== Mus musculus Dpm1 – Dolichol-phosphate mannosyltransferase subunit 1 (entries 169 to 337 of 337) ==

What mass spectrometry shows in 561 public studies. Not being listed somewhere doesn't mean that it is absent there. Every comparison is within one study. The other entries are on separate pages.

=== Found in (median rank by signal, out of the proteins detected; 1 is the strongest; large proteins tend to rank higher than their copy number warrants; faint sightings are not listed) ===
GT1-7 cells  rank 1800 of 3700 (1 study)
lung tumor-derived cells  rank 1300 of 2000 (1 study)
hypothalamus  rank 2300 of 6300 (5 studies, 1600 to 3200)
alveolar type 2 cells  rank 1800 of 3700 (1 study)
preosteoclasts  rank 2200 of 5600 (1 study)
bone marrow neutrophils  rank 1900 of 4100 (2 studies, 1700 to 2100)
sciatic nerve  rank 2400 of 6400 (5 studies, 1900 to 3200)
femur  rank 2300 of 6200 (1 study)
cortical GFP-negative cells  rank 1900 of 3900 (2 studies, 1600 to 2100)
blood basophils  rank 1800 of 3700 (1 study)
embryonic cerebral cortex  rank 2300 of 6200 (2 studies, 1600 to 3100)
RAW264.7 cells (Mus musculus with Streptococcus suis)  rank 1600 of 2800 (1 study)
pelvis  rank 2400 of 6100 (1 study)
spinal cord stem cell cultures  rank 2100 of 4900 (1 study)
bone marrow-derived macrophages (Mus musculus with Mycobacterium avium)  rank 1400 of 2100 (1 study)
lung tumor  rank 2200 of 5000 (2 studies, 1800 to 2500)
circle of Willis  rank 1900 of 4000 (1 study)
Ba/F3 cells  rank 2300 of 5300 (2 studies, 2000 to 2600)
dorsal root ganglion  rank 2800 of 7900 (3 studies, 2500 to 2900)
mini-oocytes  rank 2500 of 6000 (1 study)
spinal cord  rank 1900 of 3500 (3 studies, 1500 to 3600)
2-cell embryo  rank 1500 of 2200 (1 study)
bone marrow monocytes  rank 2000 of 4100 (1 study)
spinal cord neural stem cells  rank 2300 of 5400 (1 study)
reprogrammed hepatocytes  rank 2000 of 3800 (1 study)
brainstem  rank 2300 of 5000 (2 studies, 1700 to 2800)
heart left ventricle  rank 2300 of 5100 (2 studies, 2100 to 2500)
osteoclasts  rank 1900 of 3400 (1 study)
testis  rank 2500 of 5900 (7 studies, 980 to 3800)
pre-B cells  rank 1800 of 3100 (1 study)
peritoneal mast cells  rank 2200 of 4700 (1 study)
activated splenocytes  rank 2300 of 5000 (1 study)
kidney tubules  rank 2500 of 6100 (2 studies, 2400 to 2600)
embryo  rank 2400 of 5400 (2 studies, 1900 to 2900)
MPC3 cells  rank 1700 of 2500 (1 study)
N9 microglia  rank 2600 of 6300 (1 study)
midbrain  rank 2400 of 5100 (1 study)
calvarial osteoblasts  rank 2400 of 4800 (1 study)
spermatogonia  rank 2600 of 5900 (2 studies, 2400 to 2800)
fetal liver HSPCs  rank 2100 of 3800 (1 study)
LLC cells  rank 2500 of 5500 (1 study)
oocytes and preimplantation embryos  rank 1700 of 2600 (1 study)
CLU177 cells  rank 2200 of 4100 (1 study)
lineage-negative bone marrow cells  rank 2200 of 4000 (1 study)
blood myeloid cells  rank 2700 of 6000 (1 study)
NSC-34 cells  rank 2700 of 6300 (1 study)
somites  rank 3000 of 7500 (1 study)
NCU10K cells  rank 2100 of 3600 (1 study)
aorta  rank 2300 of 4400 (3 studies, 2100 to 2400)
hippocampus  rank 2800 of 6300 (16 studies, middle half 1800 to 3200)
primary myoblasts  rank 2500 of 5000 (2 studies, 2200 to 2900)
brain  rank 2700 of 5900 (26 studies, middle half 2200 to 3200)
AML cells  rank 2700 of 5600 (1 study)
full-grown oocytes  rank 2200 of 3800 (2 studies, 2100 to 2300)
quadriceps muscle  rank 2500 of 4700 (2 studies, 2400 to 2500)
B16-F10 cells  rank 3100 of 7400 (1 study)
peritoneal exudate cells  rank 2500 of 4700 (1 study)
colon (Mus musculus with Citrobacter rodentium)  rank 2500 of 4700 (1 study)
head  rank 2800 of 5800 (1 study)
cerebral cortex  rank 3000 of 6700 (8 studies, middle half 1900 to 3400)
neocortex  rank 2600 of 5100 (1 study)
striatum  rank 3000 of 6500 (5 studies, 2400 to 5000)
gastruloids  rank 2600 of 5000 (1 study)
lens  rank 2100 of 3200 (1 study)
granulosa cells  rank 2100 of 3200 (1 study)
lung neutrophils  rank 2400 of 4000 (2 studies, 2100 to 2600)
pluripotent stem cells  rank 3200 of 7000 (1 study)
CGR8 cells  rank 3000 of 6000 (1 study)
cecum  rank 2500 of 4200 (1 study)
left ventricle  rank 2600 of 4800 (3 studies, 2600 to 2800)
MutuDC cells  rank 3100 of 6400 (1 study)
thalamus  rank 3600 of 8800 (1 study)
right atrium  rank 2900 of 5500 (2 studies, 2300 to 3400)
synovial fluid cells  rank 2200 of 3100 (1 study)
embryo head  rank 3400 of 7400 (1 study)
right ventricle  rank 2700 of 4800 (2 studies, 2600 to 2800)
posterior presomitic mesoderm  rank 3400 of 7400 (1 study)
cortical astrocytes  rank 3200 of 6500 (1 study)
heart  rank 2700 of 4800 (12 studies, middle half 1900 to 2800)
nucleus accumbens  rank 2900 of 5400 (1 study)
embryonic stem cells  rank 2800 of 5000 (25 studies, middle half 2200 to 3100)
muscle  rank 2400 of 3500 (1 study)
anterior presomitic mesoderm  rank 3500 of 7500 (1 study)
cortico-hippocampal neurons  rank 2600 of 4000 (1 study)
Th17 cells  rank 2800 of 4600 (2 studies, 1900 to 3700)
corpus callosum  rank 2900 of 5100 (2 studies, 2700 to 3200)
neural stem cells  rank 3400 of 6500 (2 studies, 2600 to 4100)
liver endothelial cells  rank 2700 of 4100 (1 study)
bone marrow pro/pre-B cells  rank 2700 of 4200 (1 study)
dentate gyrus granule cell layer  rank 2600 of 3700 (1 study)
hippocampal CA pyramidal cell layer  rank 2600 of 3800 (1 study)
prefrontal cortex  rank 3400 of 6200 (3 studies, 2200 to 3700)
lymph node T cells  rank 3600 of 7000 (1 study)
kidney medullary cells  rank 2800 of 4200 (1 study)
diaphragm  rank 3500 of 6100 (1 study)
bone marrow inflammatory monocytes  rank 3700 of 6700 (1 study)
mIMCD-3 cells  rank 3200 of 4700 (1 study)
ML-1 cells  rank 4000 of 7000 (1 study)
retinal progenitor cells  rank 3300 of 4700 (1 study)
spermatocytes  rank 4100 of 7000 (1 study)
iKras PDAC cells  rank 3600 of 5100 (1 study)

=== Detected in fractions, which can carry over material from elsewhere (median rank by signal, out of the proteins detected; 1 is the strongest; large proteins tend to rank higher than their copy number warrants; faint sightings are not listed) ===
bone marrow, membranes  rank 610 of 8500 (1 study)
adipocytes, extracellular vesicles  rank 350 of 1800 (1 study)
brain microvessels, microvascular fragments  rank 990 of 9100 (1 study)
E0771 LM2 cells, plasma membrane  rank 640 of 3300 (1 study)
brain, extracellular vesicles  rank 680 of 3700 (1 study)
mesothelial cells, membranes  rank 800 of 3700 (1 study)
GT1-7 cells, light organelle pellet  rank 820 of 3500 (1 study)
brain and spinal cord, myelin  rank 940 of 4400 (1 study)
J774 macrophages, light membranes  rank 810 of 3100 (1 study)
small intestinal epithelial cells, membranes  rank 1300 of 6400 (1 study)
lung, extracellular vesicles  rank 1000 of 3600 (1 study)
hepatic stellate cells, membranes  rank 1100 of 3900 (1 study)
pancreas, soluble fraction  rank 1200 of 4000 (1 study)
liver, nuclear extract  rank 1600 of 6500 (1 study)
lung, nuclear extract  rank 1800 of 7400 (1 study)

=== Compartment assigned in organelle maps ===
endoplasmic reticulum and golgi apparatus  E14TG2a cells
endoplasmic reticulum  cortical neurons

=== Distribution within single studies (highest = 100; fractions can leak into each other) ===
lung 100, spleen 40, thymus 25, kidney 22
gonadal adipose tissue 100, subcutaneous white adipose tissue 88, small intestine 85, stomach 70, down to heart 24
paw skin 100, dorsal root ganglion 66, dorsal spinal cord 60, sciatic nerve 47
fractions of neural stem cells: nucleus 100, whole 84, cytosol 20
fractions of 4T1 cells: 2800 g pellet 100, blebbisomes 46, motile vesicles 39, large extracellular vesicles 31, down to small extracellular vesicles 3

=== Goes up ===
mTOR inhibitor (5 days) vs normal E4.5 [single pre-implantation mouse embryos]: 1.7x (n=4)
Compound 27 Elovl1 inhibitor (5 days) vs vehicle [cytoplasmic fraction of bone marrow cells from INR leukemic mice co-cultured with bone marrow endothelial cells]: 1.6x (n=3)
Compound 27 Elovl1 inhibitor (7 days) vs vehicle [membrane fraction of bone marrow cells from INR leukemic mice co-cultured with bone marrow endothelial cells]: 1.6x (n=3)
CYLD-deficient vs wild-type, day 3 of reprogramming [mouse embryonic fibroblasts and early iPSC colonies during reprogramming with Yamanaka factors]: 1.5x (n=3)
Bud23 knockout (Mck-Cre) vs Cre-negative littermate control [hearts of 26-day-old Bud23 fl/fl mice]: 1.9x (n=3)
day 4 neutrophils vs day 0 progenitors, control cells [neutrophils differentiated from mouse Hoxb8 cells for 4 days vs mouse Hoxb8 cell-derived progenitors, before differentiation]: 2x (n=3)
DEN-induced tumor vs saline-treated liver [mitochondria isolated from liver of adult C3H/HeJ mice]: 1.7x (n=8)
high-fat diet vs regular chow diet, 6 months [liver of Ldlr-deficient mice]: 2.2x (n=6)
hepatocyte-specific Atg7 knockout vs control [cytoplasmic fraction of livers from 3-month-old C57BL/6 mice]: 1.7x
hepatocyte Atg7 knockout with p62 S351A vs control [cytoplasmic fraction of livers from 3-month-old C57BL/6 mice]: 1.7x
hepatocyte Atg7 knockout with p62 T352A vs control [cytoplasmic fraction of livers from 3-month-old C57BL/6 mice]: 1.7x
day 21 vs day 7 of osteogenic differentiation [matrix vesicles isolated from extracellular matrix of MC3T3-E1 mouse osteoblast cultures]: 1.7x (n=3)
E15.5 vs E14 [neocortex lysate of CD-1 mice]: 1.6x (n=3)
beta-cell Atg7 knockout vs littermate control [islets of Langerhans from young adult mice]: 1.8x (n=3)
24 h 2D culture of primary hepatocytes vs whole liver [primary hepatocytes isolated from liver of adult male C57BL/6NTac mice and 2D-cultured vs liver of adult male C57BL/6NTac mice]: 1.7x (n=8)
zygotene vs leptotene spermatocytes [sorted male germ cells from mouse testis]: 1.6x (n=3)
early pachytene vs zygotene spermatocytes [sorted male germ cells from mouse testis]: 1.6x (n=3)

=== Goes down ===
anti-CD40 + IL-4 (40 h) vs naive [B cells purified from lymph nodes of adult C57BL/6 mice]: 2x (n=3)
anti-IgM (40 h) vs naive [B cells purified from lymph nodes of adult C57BL/6 mice]: 2x (n=3)
anti-IgM + anti-CD40 (40 h) vs naive [B cells purified from lymph nodes of adult C57BL/6 mice]: 2.2x (n=3)
anti-IgM + anti-CD40 + IL-4 (40 h) vs naive [B cells purified from lymph nodes of adult C57BL/6 mice]: 2.2x (n=3)
anti-IgM + IL-4 (40 h) vs naive [B cells purified from lymph nodes of adult C57BL/6 mice]: 2.4x (n=3)
high-fat diet vs normal chow diet [interscapular brown adipose tissue of mice]: 1.5x (n=4)
CD3/CD28 stimulation for 48 h vs not stimulated, Foxk1 knockout [CD8+ T cells from wild-type mice]: 1.7x (n=4)
day 3 vs day 0 of reprogramming, wild-type [mouse embryonic fibroblasts and early iPSC colonies during reprogramming with Yamanaka factors]: 2.3x (n=3)
day 3 vs day 0 of reprogramming, CYLD-deficient [mouse embryonic fibroblasts and early iPSC colonies during reprogramming with Yamanaka factors]: 1.6x (n=3)
14-week-old vs 4-week-old females [sciatic nerve of C57BL/6J mice]: 1.6x (n=3)

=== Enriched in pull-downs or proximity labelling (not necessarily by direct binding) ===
CD5-OST pull-down vs wild-type control pull-down, not stimulated [Strep-Tactin pull-downs from short-term expanded primary CD4+ T cells of mice]: quantified only in CD5 unstimulated (n=3)
CD5-OST pull-down vs wild-type control pull-down, anti-CD3 and anti-CD4 stimulation for 30 s [Strep-Tactin pull-downs from short-term expanded primary CD4+ T cells of mice]: quantified only in CD5 30 s (n=3)
ATG7(2) pull-down vs empty vector pull-down [anti-FLAG pull-downs from Atg7 knockout mouse embryonic fibroblasts]: 8.6x (n=3)

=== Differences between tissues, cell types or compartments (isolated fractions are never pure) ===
MoVes vs small EVs [extracellular vesicles from mouse 4T1 breast cancer cells]: 13x higher (n=3)
brain capillary fraction vs whole brain lysate [Mus musculus]: 2.1x higher (n=4)
isolated brain endothelial cells vs full brain tissue [Mus musculus]: 2.2x higher (n=4)
GFP-positive interneurons vs GFP-negative cells, both from sham mice [Mus musculus]: 2.4x higher (n=6)
kidney vs liver, ZT7 [Mus musculus nuclear extract]: 3.1x lower (n=3)
liver vs brain [Mus musculus]: 1.4x higher (n=2)
lung vs kidney [Mus musculus]: 3.7x higher (n=3)
lung vs liver, ZT7 [Mus musculus nuclear extract]: 2x lower (n=3)
nucleus vs cytosol [mouse neural stem cells]: 4.2x higher (n=4)
thymus vs spleen [Mus musculus]: 1.8x lower (n=3)

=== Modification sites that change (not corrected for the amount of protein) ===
S13 phosphorylation (O70152): chronic insulin vs untreated, both insulin-stimulated [mouse 3T3-L1 adipocytes differentiated in culture]: 2x lower (n=4)
S13 phosphorylation (O70152): dexamethasone vs untreated, both insulin-stimulated [mouse 3T3-L1 adipocytes differentiated in culture]: 1.8x lower (n=4)
S13 phosphorylation (O70152): TNF vs untreated, both insulin-stimulated [mouse 3T3-L1 adipocytes differentiated in culture]: 1.9x lower (n=4)
S13 phosphorylation (O70152): dexamethasone vs untreated, both unstimulated [mouse 3T3-L1 adipocytes differentiated in culture]: 3.4x lower (n=4)
S13 phosphorylation (O70152): TNF vs untreated, both unstimulated [mouse 3T3-L1 adipocytes differentiated in culture]: 2.7x lower (n=4)
S9 phosphorylation (O70152): dexamethasone vs untreated, both insulin-stimulated [mouse 3T3-L1 adipocytes differentiated in culture]: 2.5x lower (n=4)